Title: NCU01786 (ribose-phosphate diphosphokinase), Neurospora crassa

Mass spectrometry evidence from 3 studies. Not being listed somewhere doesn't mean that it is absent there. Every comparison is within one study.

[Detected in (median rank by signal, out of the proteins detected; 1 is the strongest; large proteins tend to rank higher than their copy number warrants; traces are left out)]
- cultured cells | no. 1000 of 3200 (2 studies, 900 to 1100)
- mycelium | no. 1100 of 3600 (1 study)
- conidia | no. 1900 of 3600 (1 study)